ZBED4 (Zinc finger BED domain-containing protein 4) in Homo sapiens [O75132]

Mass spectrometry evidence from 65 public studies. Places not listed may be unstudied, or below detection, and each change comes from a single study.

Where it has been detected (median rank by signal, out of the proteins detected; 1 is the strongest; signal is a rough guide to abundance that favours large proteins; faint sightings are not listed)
embryoid bodies; #1800 of 8900 (1 study)
D283 Med cells; #2400 of 9600 (1 study)
Jurkat cells; #2700 of 7000 (4 studies, 1800 to 3900)
LS180 cells; #3600 of 11000 (1 study)
foreskin fibroblasts; #3300 of 9000 (1 study)
KBM-7 cells; #3600 of 7500 (1 study)
Kasumi-1 cells; #2900 of 4200 (1 study)
TEX cells; #3900 of 6800 (1 study)
HL-60 cells; #3600 of 5600 (2 studies, 3500 to 3600)
SH-SY5Y cells; #5200 of 9400 (5 studies, 2100 to 6700)
NCI-H929 cells; #5100 of 8500 (1 study)
SEM cells; #5100 of 8100 (1 study)
RC-K8 cells; #5000 of 7800 (1 study)
JJN-3 cells; #5300 of 8400 (1 study)
HEK293T cells; #5400 of 8500 (4 studies, 2300 to 5900)
HCT116 cells; #5500 of 8800 (2 studies, 4100 to 6800)
CD4+ T cells; #5400 of 7700 (1 study)
MCF7 cells; #5800 of 8900 (1 study)
MDA-MB-468 cells; #6600 of 11000 (1 study)
Huh7 cells; #7000 of 11000 (1 study)
Merkel cell carcinoma xenograft tumor (Homo sapiens with Mus musculus); #7000 of 11000 (1 study)
iPSC-derived cardiomyocytes; #7400 of 11000 (1 study)
1321N1 cells; #7400 of 11000 (1 study)

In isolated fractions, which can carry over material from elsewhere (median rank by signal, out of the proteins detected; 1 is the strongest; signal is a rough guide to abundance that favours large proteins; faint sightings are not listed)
HEK293 cells, chromatin; #1200 of 4500 (1 study)
Huh7 cells, nucleus; #1300 of 4200 (1 study)

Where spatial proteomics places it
nucleus, including speckles; HCC827 cells, MCF7 cells, NCI-H322 cells
nucleus; NCI-H1975 cells, HEK293 cells, iNeurons

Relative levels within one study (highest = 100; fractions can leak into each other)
HCC1569 cells 100, HCC1187 cells 58, SK-BR-3 cells 58, LCC2 cells 41, down to MCF7 cells 33
foreskin fibroblasts 100, embryoid bodies 20, embryonic stem cells 5
KARPAS-45 cells 100, MOLT-14 cells 75, ALL-PO cells 71, COG-LL-317 cells 70, down to CCRF-SB cells 35
Jurkat cells 100, HEK293T cells 43, CAL-33 cells 29, SK-N-AS cells 20
fractions of neural stem cells: nucleus 100, whole 23, cytosol 11

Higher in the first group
EBV infection (2 days) vs uninfected — primary B cells isolated from human peripheral blood and cultured — 3.2x (n=3)
EBV infection (4 days) vs uninfected — primary B cells isolated from human peripheral blood and cultured — 2.6x (n=3)
EBV infection (7 days) vs uninfected — primary B cells isolated from human peripheral blood and cultured — 2.9x (n=3)
EBV infection (14 days) vs uninfected — primary B cells isolated from human peripheral blood and cultured — 3.2x (n=3)
EBV infection (28 days) vs uninfected — primary B cells isolated from human peripheral blood and cultured — 2.6x (n=3)
embryoid body differentiation vs undifferentiated stem cells — embryoid bodies differentiated from human H9 embryonic stem cells vs human H9 embryonic stem cells — 3.5x (n=3)
NCGC-6782 (1 µM, 24 h) vs DMSO — human HT-1080 cells — 2.5x (n=4)
day 4 vs day 0 of neuronal differentiation — H9 human embryonic stem cells differentiating into induced neurons by NGN2 induction — 1.5x (n=2)
day 6 vs day 0 of neuronal differentiation — H9 human embryonic stem cells differentiating into induced neurons by NGN2 induction — 1.8x (n=2)
day 8 vs day 0 of neuronal differentiation — H9 human embryonic stem cells differentiating into induced neurons by NGN2 induction — 1.6x (n=2)
day 10 vs day 0 of neuronal differentiation — H9 human embryonic stem cells differentiating into induced neurons by NGN2 induction — 1.6x (n=2)
day 12 vs day 0 of neuronal differentiation — H9 human embryonic stem cells differentiating into induced neurons by NGN2 induction — 1.8x (n=2)
day 3 of neuronal differentiation vs undifferentiated iPSCs — human KOLF2.1J iPSCs differentiated into neurons in culture — 2.4x (n=5)
day 7 of neuronal differentiation vs undifferentiated iPSCs — human KOLF2.1J iPSCs differentiated into neurons in culture — 2.5x (n=5)
day 10 of neuronal differentiation vs undifferentiated iPSCs — human KOLF2.1J iPSCs differentiated into neurons in culture — 1.5x (n=5)
large cell neuroendocrine carcinoma vs adenocarcinoma — early-stage non-small cell lung cancer tumours — 1.5x (n=10)

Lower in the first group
covalent PIN1 inhibitor CL41 vs DMSO — cultured human cells — 1.6x (n=2)
late basophilic stage vs proerythroblast/early basophilic stage — FACS-sorted erythroid cells from in vitro differentiation of human CD34+ hematopoietic stem and progenitor cells — 1.9x (n=4)
auxin-induced UPF1 depletion (24 h) vs DMSO — human HCT116 cells with auxin-inducible degron-tagged UPF1 — 1.8x (n=4)
E326K GCase overexpression vs empty vector — human Flp-In T-REx HEK293 cells inducibly expressing V5-FLAG-tagged GCase or empty vector — 1.4x (n=2)
ATP5F1B knockout vs wild type — human HEK293 cells — 1.7x (n=3)
chronic heat stress 39 °C for 4 days vs 37 °C, Hsp90α knockout — human HEK293T cells — 1.6x (n=3)
chronic heat stress 39 °C for 4 days vs 37 °C, Hsp90β knockout — human HEK293T cells — 1.8x (n=3)
C646 (20 µM) vs DMSO — human Jurkat T cells — quantified only in DMSO (n=3)
compound T (48 h) vs DMSO — human NCI-H660 cells — 1.8x (n=3)
ZNF217 knockout vs wild type — human RC-K8 lymphoma cell clones — 1.7x (n=4)
day 8 vs day 0 of neuronal induction, 2D culture — human ReNcell neural stem cells differentiated into neurons — 1.6x (n=2)
day 18 vs day 0 of neuronal induction, 2D culture — human ReNcell neural stem cells differentiated into neurons — 2x (n=2)
day 3 vs day 0 of neuronal induction, 3D culture — human ReNcell neural stem cells differentiated into neurons — 1.6x (n=2)
day 8 vs day 0 of neuronal induction, 3D culture — human ReNcell neural stem cells differentiated into neurons — 1.4x (n=2)
day 18 vs day 0 of neuronal induction, 3D culture — human ReNcell neural stem cells differentiated into neurons — 1.4x (n=2)
temozolomide for 6 days vs untreated — human U251 glioblastoma cells under continuous temozolomide treatment — quantified only in Day 0 (n=5)
H2O2 (20 min) vs untreated — chromatin fraction of human U2OS cells — 2.3x (n=4)
H2O2 (60 min) vs untreated — chromatin fraction of human U2OS cells — 2x (n=4)

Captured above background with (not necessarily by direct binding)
PSMA4-BirA* pull-down vs BirA* alone — streptavidin pull-downs from human HEK293T (Flp-In T-REx 293) cells with tetracycline-induced expression of the biotin ligase BirA*, grown with biotin — 2.8x (n=4)
PSMC2-BirA* pull-down vs BirA* alone — streptavidin pull-downs from human HEK293T (Flp-In T-REx 293) cells with tetracycline-induced expression of the biotin ligase BirA*, grown with biotin — 7.9x (n=4)
MAFG miniTurbo pull-down (DMSO) vs NLS-miniTurbo control — streptavidin pull-downs of biotinylated proteins from human HEK293T cells expressing miniTurbo fusions — 40x (n=2)
ZNF746 miniTurbo pull-down (DMSO) vs NLS-miniTurbo control — streptavidin pull-downs of biotinylated proteins from human HEK293T cells expressing miniTurbo fusions — quantified only in ZNF746 DMSO (n=3)
MYB ChIP vs IgG ChIP, both DMSO-treated — ChIP pull-downs of crosslinked chromatin from human Jurkat cells — 4.4x (n=4)
C/EBPα p42-BirA vs BirA alone — neutravidin pull-downs of biotinylated proteins from human NB4 cells expressing BirA ligase — 3.7x (n=8)
C/EBPα p30-BirA vs BirA alone — neutravidin pull-downs of biotinylated proteins from human NB4 cells expressing BirA ligase — 4.6x (n=4)
EZH2 ProtA-TurboID vs IgG control, after DMSO — human NCI-H69 small cell lung cancer cells — 2.3x (n=3)
TurboID-TRIM52 pull-down vs TurboID-EGFP pull-down, both untreated — streptavidin pull-downs of biotinylated proteins from human RKO cells expressing TurboID-TRIM52 vs streptavidin pull-downs of biotinylated proteins from human RKO cells expressing TurboID-EGFP — quantified only in TRIM52 untreated (n=3)
TurboID-Δ133p53β pull-down vs TurboID alone — streptavidin pull-downs from human U2OS Flp-In T-REx cells expressing TurboID fusions, induced with tetracycline for 24 h — quantified only in Δ133p53β (n=3)

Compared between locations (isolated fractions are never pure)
foreskin fibroblasts vs H9 embryonic stem cells — Homo sapiens — 18x higher (n=3)
nucleus vs whole cell input — human neural stem cells — 4.1x higher (n=4)
nucleus vs cytosol — human neural stem cells — 8.8x higher (n=4)

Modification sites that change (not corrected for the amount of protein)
S609 phosphorylation (O75132): 30 min anti-IgM stimulation vs unstimulated, both with DMSO solvent — human BL-2 Burkitt lymphoma cells — 1.5x lower (n=2)
S609 phosphorylation (O75132): copanlisib (24 h) vs vehicle control (24 h) — human pancreatic ductal adenocarcinoma cells — 3.9x lower (n=3)
S609 phosphorylation (O75132): copanlisib plus subasumstat (24 h) vs vehicle control (24 h) — human pancreatic ductal adenocarcinoma cells — 5x lower (n=3)
S623 phosphorylation (O75132): DYRK1A(WT)-SFB overexpression vs parental — human RPE-1 retinal pigment epithelial cells — 1.4x lower (n=4)
S624 phosphorylation (O75132): vvDD-IL2 vaccinia virus infection vs mock — human PANC-1 pancreatic carcinoma cells — 1.6x lower (n=4)
S624 phosphorylation (O75132): 4 days vs 0 min of differentiation — human pluripotent stem cells differentiating into cerebral organoids — 1.8x higher (n=4)
S624 phosphorylation (O75132): 8 days vs 0 min of differentiation — human pluripotent stem cells differentiating into cerebral organoids — 1.9x higher (n=4)
S624 phosphorylation (O75132): LB-100 (4 µM, 12 h) vs untreated — human SW-480 colorectal adenocarcinoma cells — 1.5x lower (n=4)
S640 phosphorylation (O75132): cisplatin for 24 h vs untreated, V5-CT45 cells — human OVCAR5 ovarian cancer cells — 2.9x lower (n=4)